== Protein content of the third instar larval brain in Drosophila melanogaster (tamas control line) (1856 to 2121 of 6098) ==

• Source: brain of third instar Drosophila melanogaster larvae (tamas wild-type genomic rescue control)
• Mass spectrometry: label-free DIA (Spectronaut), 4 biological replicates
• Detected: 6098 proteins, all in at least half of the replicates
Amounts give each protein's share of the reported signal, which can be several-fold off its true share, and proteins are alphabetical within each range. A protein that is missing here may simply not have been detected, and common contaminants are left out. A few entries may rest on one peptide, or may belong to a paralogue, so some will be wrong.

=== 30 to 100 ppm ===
gene name,description
4E-T,Eukaryotic translation initiation factor 4E transporter
AGO2,Protein argonaute-2
Alg9,"Alpha-1,2-mannosyltransferase Alg9"
alpha-Man-Ia,"Mannosyl-oligosaccharide alpha-1,2-mannosidase IA"
Amph,Endophilin-A
Ank,"Ankyrin, isoform B"
Ankrd49,Ankyrin repeat domain-containing protein 49
anon-WO0118547.367,3-oxoacyl-[acyl-carrier-protein] synthase
anon-WO0140519.201,LD40944p
Appl,Amyloid-beta-like protein
asf1,Histone chaperone asf1
ash2,Set1/Ash2 histone methyltransferase complex subunit ASH2
Atg7,Ubiquitin-like modifier-activating enzyme ATG7
BcDNA:RE07994,Nucleolar protein 16
blp,Mitochondrial import inner membrane translocase subunit Tim16
borr,Borealin
BubR1,Bub1-related kinase
bumpel,Brother of rumpel
Bx42,Puff-specific protein Bx42
CadN,Neural-cadherin
Cadps,Calcium-dependent secretion activator
CanB,Calcineurin subunit B type 1
car,Vacuolar protein sorting-associated protein 33A
Cbp20,Nuclear cap-binding protein subunit 2
Ccs,Superoxide dismutase
Cds,"Phosphatidate cytidylyltransferase, photoreceptor-specific"
Ced-12,Ced-12
CenG1A,Centaurin-gamma-1A
CG10057,LD36051p
CG13342,Uncharacterized protein
CG13621,BolA-like protein DDB_G0274169
CG15743,Putative inositol monophosphatase 3
CG17683,Probable cytosolic Fe-S cluster assembly factor CG17683
CG2176,"VhaAC45-related protein, isoform B"
CG30022;CG30023,"Persulfide dioxygenase ETHE1, mitochondrial"
CG30291,CDK5RAP3 protein homolog
CG32500,"NFU1 iron-sulfur cluster scaffold homolog, mitochondrial"
CG4364,Pescadillo homolog
CG5382,Zinc finger protein-like 1 homolog
CG6724,Ribosome biogenesis protein WDR12 homolog
cg6961,LD35981p
CG7065,Uncharacterized protein CG7065
CG7766,Probable phosphorylase b kinase regulatory subunit alpha
CG8306,Putative fatty acyl-CoA reductase CG8306
ChAT,Choline O-acetyltransferase
cindr,"CIN85 and CD2AP related, isoform C"
clone,BCL2-associated athanogene 6
cpo,Protein couch potato
CT11439,Leucine-rich repeat-containing protein 59
ctp,"Dynein light chain 1, cytoplasmic"
CtsF,Cathepsin F
Cyfip,Cytoplasmic FMR1-interacting protein
Cyp28d1,Probable cytochrome P450 28d1
Cys,Cystatin-like protein
d4,"D4, isoform D"
dCat-4,FI04531p
Ddx1,ATP-dependent RNA helicase Ddx1
Dh44,"Diuretic hormone 44, isoform A"
Dhod,"Dihydroorotate dehydrogenase (quinone), mitochondrial"
Dmel\CG10418,U6 snRNA-associated Sm-like protein LSm2
Dmel\CG10803,"Uncharacterized protein, isoform E"
Dmel\CG11594,FGGY carbohydrate kinase domain-containing protein
Dmel\CG11858,Peptidyl-prolyl cis-trans isomerase
Dmel\CG11961,FXNA-like protease
Dmel\CG12071,"Uncharacterized protein, isoform F"
Dmel\CG12567,LD01937p
Dmel\CG12715,Glycosyltransferase family 92 protein
Dmel\CG13220,GEO09659p1
Dmel\CG15107,Regulatory protein zeste
Dmel\CG1677,FI03239p
Dmel\CG17233,"Uncharacterized protein, isoform F"
Dmel\CG17734,GEO12665p1
Dmel\CG17739,F-spondin
Dmel\CG17974,Venom allergen-1
Dmel\CG18178,GH03795p
Dmel\CG18547,IP11040p
Dmel\CG1890,Tubulin-specific chaperone A
Dmel\CG2147,GEO04367p1
Dmel\CG3436,U5 small nuclear ribonucleoprotein 40 kDa protein
Dmel\CG3511,peptidylprolyl isomerase
Dmel\CG4199,"Uncharacterized protein, isoform A"
Dmel\CG4577,"Uncharacterized protein, isoform B"
Dmel\CG5112,LD38433p
Dmel\CG5535,"Uncharacterized protein, isoform B"
Dmel\CG5758,FI05614p
Dmel\CG7888,GH09436p
Dmel\CG8199,2-oxoisovalerate dehydrogenase subunit alpha
Dmel\CG8613,RE10908p
Dmel\CG9331,Glyoxylate reductase/hydroxypyruvate reductase
Dmel\CG9578,TIP41-like protein
Dmel\CG9784,"Uncharacterized protein, isoform C"
Dmel\CG9953,Serine protease K12H4.7
Dmel\CG9961,Phosphoglycerate kinase
dMEMO,Protein MEMO1
dmGlut,Dietary and metabolic glutamate transporter
e(r),Protein enhancer of rudimentary
east,EG:133E12.4 protein
ed,"Echinoid, isoform C"
eIF2A,Eukaryotic translation initiation factor 2A
eIF2Balpha,eIF-2B GDP-GTP exchange factor subunit alpha
EMC2B,ER membrane protein complex subunit 2
EMC4,ER membrane protein complex subunit 4
EMC5,Membrane magnesium transporter
Enoph,Enolase-phosphatase E1
ens,"Ensconsin, isoform K"
euc,"Eucalyptus, isoform B"
Fcp1,RNA polymerase II subunit A C-terminal domain phosphatase
Fen1,Flap endonuclease 1
Fit1,Unc-112-related protein
fl(2)d,Pre-mRNA-splicing regulator female-lethal(2)D
fra,"Frazzled, isoform C"
frm,"Farmer, isoform H"
fwe,Calcium channel flower
gbb,Protein 60A
GLS,Glutaminase
Gnpnat,Probable glucosamine 6-phosphate N-acetyltransferase
Gpo1,Glycerol-3-phosphate dehydrogenase
Had1,"Beta hydroxy acid dehydrogenase 1, isoform A"
hang,Zinc finger protein hangover
Hexo1,Beta-N-acetylhexosaminidase
hoe1,GH14147p
holn1,CD2 antigen cytoplasmic tail-binding protein 2 homolog
how,Protein held out wings
hpo,Serine/threonine-protein kinase hippo
HPS4,FI02012p
Hrs,Hepatocyte growth factor-regulated tyrosine kinase substrate
Ibf2,Insulator binding factor 2
Idgf3,Chitinase-like protein Idgf3
Idi,Isopentenyl-diphosphate Delta-isomerase
IKKepsilon,FI05319p
Iru,E3 ubiquitin-protein ligase Iruka
jagn,Protein jagunal
jeb,GH16255p
Klp61F,Kinesin-like protein Klp61F
kst,"Karst, isoform E"
l(1)10Bb,Protein BUD31 homolog
L2HGDH,"L-2-hydroxyglutarate dehydrogenase, mitochondrial"
lap,Phosphatidylinositol-binding clathrin assembly protein LAP
lark,RNA-binding protein lark
Lis-1,Lissencephaly-1 homolog
Lpin,Phosphatidate phosphatase
lqfR,"Liquid facets-Related, isoform D"
Mal-A5,alpha-glucosidase
Marc,FI02892p
mbo,Nuclear pore complex protein Nup88
Mbs,"Myosin binding subunit, isoform N"
MCTS1,Malignant T-cell-amplified sequence 1 homolog
Mf,MIP06826p
Mic26-27,MICOS complex subunit
mnd,LD25378p
mod(mdg4),Modifier of mdg4
Mp20,Muscle-specific protein 20
mRpL16,"39S ribosomal protein L16, mitochondrial"
mRpL2,Mitochondrial ribosomal protein L2
mRpL38,Mitochondrial ribosomal protein L38
mRpS2,Mitochondrial ribosomal protein S2
Ms,Dromyosuppressin
mub,IP17311p
mus101,Mutagen-sensitive 101
Mybbp1A,Myb-binding protein 1A
ncd,Protein claret segregational
ND-B17.2,NADH dehydrogenase [ubiquinone] 1 alpha subcomplex subunit 12
Ndc1,Nucleoporin Ndc1
nero,Deoxyhypusine hydroxylase
Nhe1,Sodium/hydrogen exchanger
NKCC,GH09711p
Ns3,Large subunit GTPase 1 homolog
Nt5a,5'-nucleotidase domain-containing protein 1
NUCB1,Nucleobindin 1
p115,General vesicular transport factor p115
p120ctn,Adherens junction protein p120
parvin,GH23568p
Pax,Paxillin
Pcd,Pterin-4-alpha-carbinolamine dehydratase
pelo,Protein pelota
Phm,Peptidylglycine alpha-hydroxylating monooxygenase
Pih1D1,"PIH1 domain containing 1, isoform D"
Pmm2,Phosphomannomutase
Polr1B,DNA-directed RNA polymerase I subunit RPA2
Polr1C,DNA-directed RNA polymerases I and III subunit RPAC1
Polr1D,DNA-directed RNA polymerases I and III subunit RPAC2
Polr2D,DNA-directed RNA polymerase II subunit Rpb4
Polr2E,RPB5 homolog
Polr2L,"DNA-directed RNA polymerases I, II, and III subunit RPABC5"
Ppox,Protoporphyrinogen oxidase
PpV,Serine/threonine-protein phosphatase 6 catalytic subunit
Pripl4,"Uncharacterized protein, isoform C"
Prosap,"Prosap, isoform C"
Prp6,PRP6 homolog
Prx2540-2,Peroxiredoxin 2540-2
Ptcd3,Small ribosomal subunit protein mS39
Ptp61F,Tyrosine-protein phosphatase non-receptor type 61F
Ptpmeg,Tyrosine-protein phosphatase
Pxn,Peroxidasin
Rab4,Small monomeric GTPase
Rbcn-3A,Rabconnectin-3A
Rep,Rab proteins geranylgeranyltransferase component A
Reps,"RALBP1 associated Eps domain containing, isoform B"
Rexo5,LD29573p
Rfc37,Replication factor C subunit 2
Rfk,Putative riboflavin kinase
RhoGAP100F,Rho GTPase-activating protein 100F
RhoGAP68F,Rho GTPase-activating protein 68F
Rnp4F,RNA-binding protein 4F
Rrp46,FI06805p
Rrp5,rRNA biogenesis protein RRP5
S6k,Ribosomal protein S6 kinase
Sac1,Phosphatidylinositol-3-phosphatase SAC1
santa-maria,"Scavenger receptor acting in neural tissue and majority of rhodopsin is absent, isoform A"
SCAR,Wiskott-Aldrich syndrome protein family member
Scox,AT19154p
scro,"Scarecrow, isoform F"
Sec13,Protein SEC13 homolog
Sec22,EG:34F3.8 protein
Sema1a,Semaphorin-1A
Sgs3,Salivary glue protein Sgs-3
shg,DE-cadherin
siz,"Schizo, isoform D"
slf,HL04814p
SMC2,Structural maintenance of chromosomes protein
SMC3,Structural maintenance of chromosomes protein
sni,LD36273p
sNPF,Short neuropeptide F
sp3,"Spermathreecae, isoform D"
spag,RNA polymerase II-associated protein 3
spel1,DNA mismatch repair protein spellchecker 1
spg,"Sponge, isoform F"
Spn88Ea,Serine protease inhibitor 88Ea
Spt-I,Serine palmitoyltransferase 1
spt4,Transcription elongation factor SPT4
Ssu72,Protein-serine/threonine phosphatase
Stim,Stromal interaction molecule homolog
Stoml2,IP15825p
Swim,RE01730p
Synd,"Syndapin, isoform C"
Synj,Phosphoinositide 5-phosphatase
Syt4,FI18813p1
tacc,"Transforming acidic coiled-coil protein, isoform K"
tapas,MIP19735p
Tdrd3,Tudor domain-containing protein 3
TfIIFbeta,General transcription factor IIF subunit 2
Tim14,Mitochondrial import inner membrane translocase subunit TIM14
TM4SF,"Transmembrane 4 superfamily, isoform C"
TMPK,Thymidylate kinase
Tom20,LD34461p
Tom40,Mitochondrial import receptor subunit TOM40 homolog 1
Top3beta,DNA topoisomerase 3-beta
Tox4,LP01188p
Ts,Thymidylate synthase
TyrRS-m,"Tyrosine--tRNA ligase, mitochondrial"
Ubc4,Ubiquitin-conjugating enzyme E2-22 kDa
Ubc6,Ubiquitin-conjugating enzyme E2-17 kDa
Ubc7,Ubiquitin-conjugating enzyme E2 G2
Ufd4,E3 ubiquitin-protein ligase Ufd4
Ugt49B1,UDP-glucuronosyltransferase
unc-104,Kinesin-like protein unc-104
unc-45,FI21225p1
vih,Ubiquitin-conjugating enzyme E2 C
Vps45,Vacuolar protein sorting-associated protein 45
vtd,FI11703p
wbl,Protein windbeutel
wde,BcDNA.LD26050
wdp,Protein windpipe
wrapper,GH03113p
ZAP3,"ZAP3, isoform E"
zetaCOP,Coatomer subunit zeta